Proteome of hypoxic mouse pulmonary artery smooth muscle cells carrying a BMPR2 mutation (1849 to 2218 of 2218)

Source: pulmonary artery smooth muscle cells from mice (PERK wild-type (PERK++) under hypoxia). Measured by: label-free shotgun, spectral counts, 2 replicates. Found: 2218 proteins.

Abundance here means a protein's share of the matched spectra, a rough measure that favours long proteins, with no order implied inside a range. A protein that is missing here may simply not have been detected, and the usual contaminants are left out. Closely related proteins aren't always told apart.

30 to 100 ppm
- Abca3 – Phospholipid-transporting ATPase ABCA3
- Abcb6 – ATP-binding cassette sub-family B member 6
- Abcc1 – Multidrug resistance-associated protein 1
- Abce1 – ATP-binding cassette sub-family E member 1
- Acsl1 – Long-chain-fatty-acid--CoA ligase 1
- Acvrl1 – Activin receptor type-1-like
- Afdn – Afadin
- Akr1c18 – Aldo-keto reductase family 1 member C18
- Akr7a2 – Aflatoxin B1 aldehyde reductase member 2
- Aldh3b1 – Aldehyde dehydrogenase family 3 member B1
- Amacr – Alpha-methylacyl-CoA racemase
- Anp32a – Acidic leucine-rich nuclear phosphoprotein 32 family member A
- Antxr2 – Anthrax toxin receptor 2
- Arhgef1 – Rho guanine nucleotide exchange factor 1
- Arhgef2 – Rho guanine nucleotide exchange factor 2
- Arl8a – ADP-ribosylation factor-like protein 8A
- Armcx3 – Armadillo repeat-containing X-linked protein 3
- Arsa – Arylsulfatase A
- Ca2 – Carbonic anhydrase 2
- Cad – Multifunctional protein CAD
- Ccar1 – Cell division cycle and apoptosis regulator protein 1
- Cd151 – CD151 antigen
- Cd63 – CD63 antigen
- Cdkn2aip – CDKN2A-interacting protein
- Cers2 – Ceramide synthase 2
- Chmp1a – Charged multivesicular body protein 1a
- Chp1 – Calcineurin B homologous protein 1
- Clic5 – Chloride intracellular channel protein 5
- Clmp – CXADR-like membrane protein
- Cltb – Clathrin light chain B
- Cops2 – COP9 signalosome complex subunit 2
- Cops8 – COP9 signalosome complex subunit 8
- Coro1a – Coronin-1A
- Crip1 – Cysteine-rich protein 1
- Csnk1d – Casein kinase I isoform delta
- Cul1 – Cullin-1
- Cyp2s1 – Cytochrome P450 2S1
- Dad1 – Dolichyl-diphosphooligosaccharide--protein glycosyltransferase subunit DAD1
- Ddx46 – Probable ATP-dependent RNA helicase DDX46
- Denr – Density-regulated protein
- Dhrs7b – Dehydrogenase/reductase SDR family member 7B
- Drg2 – Developmentally-regulated GTP-binding protein 2
- Dync1li2 – Cytoplasmic dynein 1 light intermediate chain 2
- Eif4g2 – Eukaryotic translation initiation factor 4 gamma 2
- Eng – Endoglin
- Epb41l3 – Band 4.1-like protein 3
- Eppk1 – Epiplakin
- Fat1 – FAT atypical cadherin 1
- Fcgrt – IgG receptor FcRn large subunit p51
- Fst – Follistatin
- Gdpd1 – Lysophospholipase D GDPD1
- Gfm1 – Elongation factor G, mitochondrial
- Glo1 – Lactoylglutathione lyase
- Gnai1 – Guanine nucleotide-binding protein G(i) subunit alpha-1
- Gnpda1 – Glucosamine-6-phosphate deaminase 1
- Golga3 – Golgin subfamily A member 3
- Gosr2 – Golgi SNAP receptor complex member 2
- Grhpr – Glyoxylate reductase/hydroxypyruvate reductase
- Gsk3b – Glycogen synthase kinase-3 beta
- Gsr – Glutathione reductase, mitochondrial
- Gstm5 – Glutathione S-transferase Mu 5
- Hcfc1 – Host cell factor 1
- Hgs – Hepatocyte growth factor-regulated tyrosine kinase substrate
- Hmgb2 – High mobility group protein B2
- Idi1 – Isopentenyl-diphosphate Delta-isomerase 1
- Ifitm1 – Interferon-induced transmembrane protein 1
- Igsf8 – Immunoglobulin superfamily member 8
- Iigp1 – Interferon-inducible GTPase 1
- Irf2bpl – Probable E3 ubiquitin-protein ligase IRF2BPL
- Isyna1 – Inositol-3-phosphate synthase 1
- Itgax – Integrin alpha-X
- Itgb3 – Integrin beta-3
- Itpripl2 – Inositol 1,4,5-trisphosphate receptor-interacting protein-like 2
- Kars1 – Lysine--tRNA ligase
- Kiaa2013 – Uncharacterized protein KIAA2013
- Lemd3 – Inner nuclear membrane protein Man1
- Lipa – Lysosomal acid lipase/cholesteryl ester hydrolase
- Lpar1 – Lysophosphatidic acid receptor 1
- Lpgat1 – Acyl-CoA:lysophosphatidylglycerol acyltransferase 1
- Lrrc32 – Transforming growth factor beta activator LRRC32
- Lrrc8d – Volume-regulated anion channel subunit LRRC8D
- Lrrk2 – Leucine-rich repeat serine/threonine-protein kinase 2
- Ltbp1 – Latent-transforming growth factor beta-binding protein 1
- Lypla1 – Acyl-protein thioesterase 1
- Macroh2a2 – Core histone macro-H2A.2
- Man2b1 – Lysosomal alpha-mannosidase
- Map4k4 – Mitogen-activated protein kinase kinase kinase kinase 4
- Marcksl1 – MARCKS-related protein
- Mcl1 – Induced myeloid leukemia cell differentiation protein Mcl-1 homolog
- Mfsd1 – Lysosomal dipeptide transporter MFSD1
- Mgll – Monoglyceride lipase
- Mical1 – [F-actin]-monooxygenase MICAL1
- Micu1 – Calcium uptake protein 1, mitochondrial
- Mmab – Corrinoid adenosyltransferase MMAB
- Mob4 – MOB-like protein phocein
- Mogs – Mannosyl-oligosaccharide glucosidase
- Mrpl12 – Large ribosomal subunit protein bL12m
- Mrpl28 – Large ribosomal subunit protein bL28m
- Mrps34 – Small ribosomal subunit protein mS34
- Mvk – Mevalonate kinase
- Myo1g – Unconventional myosin-Ig
- Ndufa5 – NADH dehydrogenase [ubiquinone] 1 alpha subcomplex subunit 5
- Ndufb11 – NADH dehydrogenase [ubiquinone] 1 beta subcomplex subunit 11, mitochondrial
- Ndufs4 – NADH dehydrogenase [ubiquinone] iron-sulfur protein 4, mitochondrial
- Nek7 – Serine/threonine-protein kinase Nek7
- Nid2 – Nidogen-2
- Ninj1 – Ninjurin-1
- Nisch – Nischarin
- Nolc1 – Nucleolar and coiled-body phosphoprotein 1
- Nsfl1c – NSFL1 cofactor p47
- Nt5dc2 – 5'-nucleotidase domain containing 2
- Ntmt1 – N-terminal Xaa-Pro-Lys N-methyltransferase 1
- Numb – Protein numb homolog
- Nup214 – Nuclear pore complex protein Nup214
- Nup50 – Nuclear pore complex protein Nup50
- Nup62 – Nuclear pore glycoprotein p62
- Nup98 – Nuclear pore complex protein Nup98-Nup96
- Odr4 – Protein odr-4 homolog
- Pcdh7 – Protocadherin 7
- Pcsk5 – Proprotein convertase subtilisin/kexin type 5
- Pdcd10 – Programmed cell death protein 10
- Pdk1 – [Pyruvate dehydrogenase (acetyl-transferring)] kinase isozyme 1, mitochondrial
- Pex14 – Peroxisomal membrane protein PEX14
- Pigk – GPI-anchor transamidase
- Pik3c2a – Phosphatidylinositol 4-phosphate 3-kinase C2 domain-containing subunit alpha
- Pin1 – Peptidyl-prolyl cis-trans isomerase NIMA-interacting 1
- Pip4k2b – Phosphatidylinositol 5-phosphate 4-kinase type-2 beta
- Plgrkt – Plasminogen receptor (KT)
- Pnpla6 – Patatin-like phospholipase domain-containing protein 6
- Ppa2 – Inorganic pyrophosphatase 2, mitochondrial
- Ppif – Peptidyl-prolyl cis-trans isomerase F, mitochondrial
- Prmt1 – Protein arginine N-methyltransferase 1
- Prpf6 – Pre-mRNA-processing factor 6
- Prrc1 – Protein PRRC1
- Psmb5 – Proteasome subunit beta type-5
- Ptpn12 – Tyrosine-protein phosphatase non-receptor type 12
- Rab22a – Ras-related protein Rab-22A
- Rab3gap1 – Rab3 GTPase-activating protein catalytic subunit
- Rab4b – Ras-related protein Rab-4B
- Rbm25 – RNA-binding protein 25
- Rdh14 – Retinol dehydrogenase 14
- Rpl37 – Large ribosomal subunit protein eL37
- Samhd1 – Deoxynucleoside triphosphate triphosphohydrolase SAMHD1
- Sap18b – Histone deacetylase complex subunit SAP18
- Sdc4 – Syndecan-4
- Sdf4 – 45 kDa calcium-binding protein
- Sec23ip – SEC23-interacting protein
- Selenof – Selenoprotein F
- Septin8 – Septin-8
- Serpinb6b – NK13
- Set – Protein SET
- Sftpa1 – Pulmonary surfactant-associated protein A
- Sidt2 – SID1 transmembrane family member 2
- Skp1 – S-phase kinase-associated protein 1
- Slirp – SRA stem-loop-interacting RNA-binding protein, mitochondrial
- Slit2 – Slit homolog 2 protein
- Smc1a – Structural maintenance of chromosomes protein 1A
- Smc3 – Structural maintenance of chromosomes protein 3
- Smu1 – WD40 repeat-containing protein SMU1
- Snap29 – Synaptosomal-associated protein 29
- Snx1 – Sorting nexin-1
- Snx5 – Sorting nexin-5
- Spp1 – Osteopontin
- Srm – Spermidine synthase
- Srsf6 – Serine/arginine-rich splicing factor 6
- Ssrp1 – FACT complex subunit SSRP1
- Tbk1 – Serine/threonine-protein kinase TBK1
- Thop1 – Thimet oligopeptidase
- Timp2 – Metalloproteinase inhibitor 2
- Tmem245 – Transmembrane protein 245
- Tmem259 – Membralin
- Tmem38b – Trimeric intracellular cation channel type B
- Tmem63a – Mechanosensitive cation channel TMEM63A
- Tns3 – Tensin-3
- Tomm6 – Mitochondrial import receptor subunit TOM6 homolog
- Top1 – DNA topoisomerase 1
- Tor1aip2 – Torsin-1A-interacting protein 2
- Tpbg – Trophoblast glycoprotein
- Tsg101 – Tumor susceptibility gene 101 protein
- Tspan31 – Tetraspanin-31
- Ttyh3 – Protein tweety homolog 3
- Txndc17 – Thioredoxin domain-containing protein 17
- Uba52 – Ubiquitin-ribosomal protein eL40 fusion protein
- Ubr4 – E3 ubiquitin-protein ligase UBR4
- Upk3b – Uroplakin-3b
- Uqcc2 – Ubiquinol-cytochrome c reductase complex assembly factor 2
- Usp8 – Ubiquitin carboxyl-terminal hydrolase 8
- Vps26a – Vacuolar protein sorting-associated protein 26A
- Vta1 – Vacuolar protein sorting-associated protein VTA1 homolog
- Yipf5 – Protein YIPF5
- Ykt6 – Synaptobrevin homolog YKT6
- Zc3hav1 – Zinc finger CCCH-type antiviral protein 1

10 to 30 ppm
- Acbd5 – Acyl-CoA-binding domain-containing protein 5
- Add3 – Gamma-adducin
- Agl – Glycogen debranching enzyme
- Ahsa1 – Activator of 90 kDa heat shock protein ATPase homolog 1
- Akt1s1 – Proline-rich AKT1 substrate 1
- Ap1m1 – AP-1 complex subunit mu-1
- Apeh – Acylamino-acid-releasing enzyme
- Aprt – Adenine phosphoribosyltransferase
- Aqp1 – Aquaporin-1
- Arf6 – ADP-ribosylation factor 6
- Arfip1 – Arfaptin-1
- Ate1 – Arginyl-tRNA--protein transferase 1
- Atp6v0a2 – V-type proton ATPase 116 kDa subunit a 2
- Bak1 – Bcl-2 homologous antagonist/killer
- Bcam – Basal cell adhesion molecule
- Bcap29 – B-cell receptor-associated protein 29
- Bcl2l13 – Bcl-2-like protein 13
- Bnip1 – Vesicle transport protein SEC20
- Ccdc158 – Coiled-coil domain-containing protein 158
- Ccny – Cyclin-Y
- Cdk5rap3 – CDK5 regulatory subunit-associated protein 3
- Cdon – Cell adhesion molecule-related/down-regulated by oncogenes
- Celf1 – CUGBP Elav-like family member 1
- Cers5 – Ceramide synthase 5
- Cgn – Cingulin
- Chmp1b1 – Charged multivesicular body protein 1B1
- Chordc1 – Cysteine and histidine-rich domain-containing protein 1
- Ckap5 – Cytoskeleton-associated protein 5
- Clybl – Citramalyl-CoA lyase, mitochondrial
- Cnpy3 – Protein canopy homolog 3
- Col7a1 – Collagen alpha-1(VII) chain
- Cox7a2 – Cytochrome c oxidase subunit 7A2, mitochondrial
- Cpsf3 – Cleavage and polyadenylation specificity factor subunit 3
- Crct1 – Cysteine-rich C-terminal 1
- Cse1l – Exportin-2
- Cux1 – Homeobox protein cut-like 1
- Ddah2 – Putative hydrolase DDAH2
- Ddi2 – Protein DDI1 homolog 2
- Dhcr7 – 7-dehydrocholesterol reductase
- Diaph1 – Protein diaphanous homolog 1
- Dipk2a – Divergent protein kinase domain 2A
- Dlg5 – Disks large homolog 5
- Dpm3 – Dolichol-phosphate mannosyltransferase subunit 3
- Dpp4 – Dipeptidyl peptidase 4
- Dpy19l1 – Protein C-mannosyl-transferase DPY19L1
- Dut – Deoxyuridine 5'-triphosphate nucleotidohydrolase
- Ecm1 – Extracellular matrix protein 1
- Eea1 – Early endosome antigen 1
- Eef1e1 – Eukaryotic translation elongation factor 1 epsilon-1
- Ehhadh – Peroxisomal bifunctional enzyme
- Eif3g – Eukaryotic translation initiation factor 3 subunit G
- Epcam – Epithelial cell adhesion molecule
- Fads3 – Fatty acid desaturase 3
- Fam186a – Family with sequence similarity 186, member A
- Fdft1 – Squalene synthase
- Fndc3a – Fibronectin type-III domain-containing protein 3A
- Fzd7 – Frizzled-7
- Gcdh – Glutaryl-CoA dehydrogenase, mitochondrial
- Gfus – GDP-L-fucose synthase
- Gigyf2 – GRB10-interacting GYF protein 2
- Gpx4 – Phospholipid hydroperoxide glutathione peroxidase GPX4
- Gramd4 – GRAM domain-containing protein 4
- H2bc3 – Histone H2B type 1-B
- Hip1 – Huntingtin-interacting protein 1
- Hook3 – Protein Hook homolog 3
- Hsd17b8 – (3R)-3-hydroxyacyl-CoA dehydrogenase
- Hspa13 – Heat shock 70 kDa protein 13
- Ik – Protein Red
- Il1rap – Interleukin-1 receptor accessory protein
- Isoc2a – Isochorismatase domain-containing protein 2A
- Itga1 – Integrin alpha-1
- Kcne4 – Potassium voltage-gated channel subfamily E member 4
- Kif1a – Kinesin-like protein KIF1A
- Lactb2 – Endoribonuclease LACTB2
- Lamtor4 – Ragulator complex protein LAMTOR4
- Lgmn – Legumain
- Lsm4 – U6 snRNA-associated Sm-like protein LSm4
- Mapk14 – Mitogen-activated protein kinase 14
- Marchf5 – E3 ubiquitin-protein ligase MARCHF5
- Metap2 – Methionine aminopeptidase 2
- Mfsd10 – Major facilitator superfamily domain-containing protein 10
- Mgat1 – Alpha-1,3-mannosyl-glycoprotein 2-beta-N-acetylglucosaminyltransferase
- Mpp1 – 55 kDa erythrocyte membrane protein
- Mrpl23 – Large ribosomal subunit protein uL23m
- Mrps26 – Small ribosomal subunit protein mS26
- Mrps28 – Small ribosomal subunit protein bS1m
- Naa15 – N-alpha-acetyltransferase 15, NatA auxiliary subunit
- Ncan – Neurocan core protein
- Ndc1 – Nucleoporin NDC1
- Nexn – Nexilin
- Nfkb2 – Nuclear factor NF-kappa-B p100 subunit
- Nif3l1 – NIF3-like protein 1
- Nnmt – Nicotinamide N-methyltransferase
- Nup153 – Nuclear pore complex protein Nup153
- Nup205 – MKIAA0225 protein
- Os9 – Protein OS-9
- P3h3 – Prolyl 3-hydroxylase 3
- Pabpn1 – Polyadenylate-binding protein 2
- Pacsin3 – Protein kinase C and casein kinase II substrate protein 3
- Pak2 – Serine/threonine-protein kinase PAK 2
- Patl1 – Protein PAT1 homolog 1
- Pde12 – 2',5'-phosphodiesterase 12
- Pex11b – Peroxisomal membrane protein 11B
- Pfkm – ATP-dependent 6-phosphofructokinase, muscle type
- Pgpep1 – Pyroglutamyl-peptidase 1
- Pgs1 – CDP-diacylglycerol--glycerol-3-phosphate 3-phosphatidyltransferase, mitochondrial
- Pigs – GPI-anchor transamidase component PIGS
- Pitpnb – Phosphatidylinositol transfer protein beta isoform
- Plpbp – Pyridoxal phosphate homeostasis protein
- Pofut2 – GDP-fucose protein O-fucosyltransferase 2
- Polr2b – DNA-directed RNA polymerase II subunit RPB2
- Pon2 – Serum paraoxonase/arylesterase 2
- Pop1 – Processing of 1, ribonuclease P/MRP family, (S. cerevisiae)
- Ppp1r12b – Protein phosphatase 1 regulatory subunit 12B
- Ppp3ca – Protein phosphatase 3 catalytic subunit alpha
- Prkacb – cAMP-dependent protein kinase catalytic subunit beta
- Prkra – Interferon-inducible double-stranded RNA-dependent protein kinase activator A
- Psmd8 – 26S proteasome non-ATPase regulatory subunit 8
- Ptms – Parathymosin
- Ptpn11 – Tyrosine-protein phosphatase non-receptor type 11
- Ptpns1 – Tyrosine-protein phosphatase non-receptor type substrate 1
- Ptpra – Receptor-type tyrosine-protein phosphatase alpha
- Q6PIU9 – Uncharacterized protein FLJ45252 homolog
- Qki – KH domain-containing RNA-binding protein QKI
- Rap1a – Ras-related protein Rap-1A
- Rap1gds1 – Rap1 GTPase-GDP dissociation stimulator 1
- Raph1 – Ras association (RalGDS/AF-6) and pleckstrin homology domains 1
- Rbms2 – RNA-binding motif, single-stranded-interacting protein 2
- Rbp1 – Retinol-binding protein 1
- Rpap1 – RNA polymerase II-associated protein 1
- Sae1 – SUMO-activating enzyme subunit 1
- Sar1b – Small COPII coat GTPase SAR1B
- Sbds – Ribosome maturation protein SBDS
- Sec23b – Protein transport protein Sec23B
- Septin4 – Septin-4
- Serpinb9 – Leukocyte elastase inhibitor
- Setd3 – Actin-histidine N-methyltransferase
- Sfrp1 – Secreted frizzled-related protein 1
- Sftpc – Surfactant protein C
- Slc14a1 – Urea transporter 1
- Slc23a2 – Solute carrier family 23 member 2
- Slc25a22 – Mitochondrial glutamate carrier 1
- Snx12 – Sorting nexin-12
- Snx18 – Sorting nexin-18
- Sorbs2 – Sorbin and SH3 domain-containing protein 2
- Specc1 – Cytospin-B
- Spg21 – Maspardin
- Sqle – Squalene monooxygenase
- Srrm1 – Serine/arginine repetitive matrix protein 1
- Ston1 – Stonin-1
- Stx2 – Syntaxin-2
- Stx3 – Syntaxin-3
- Sub1 – Activated RNA polymerase II transcriptional coactivator p15
- Sugt1 – Protein SGT1 homolog
- Sumf2 – Inactive C-alpha-formylglycine-generating enzyme 2
- Tial1 – Nucleolysin TIAR
- Tma7 – Translation machinery-associated protein 7
- Tmed1 – Transmembrane emp24 domain-containing protein 1
- Tmem168 – Transmembrane protein 168
- Tnpo1 – Transportin-1
- Tor1b – Torsin-1B
- Trappc8 – Trafficking protein particle complex 8
- Trim25 – E3 ubiquitin/ISG15 ligase TRIM25
- Trip12 – E3 ubiquitin-protein ligase TRIP12
- Trpv2 – Transient receptor potential cation channel subfamily V member 2
- Ttn – Titin
- Unc93b1 – Protein unc-93 homolog B1
- Upk1b – Uroplakin-1b
- Usp19 – Ubiquitin carboxyl-terminal hydrolase 19
- Vma22 – Vacuolar ATPase assembly protein VMA22
- Vps16 – Vacuolar protein sorting-associated protein 16 homolog
- Vwa8 – von Willebrand factor A domain-containing protein 8
- Wdr5 – WD repeat-containing protein 5
- Xab2 – Pre-mRNA-splicing factor SYF1
- Xpnpep3 – Xaa-Pro aminopeptidase 3
- Yme1l1 – ATP-dependent zinc metalloprotease YME1L1
- Zfpl1 – Zinc finger protein-like 1
- Zw10 – Centromere/kinetochore protein zw10 homolog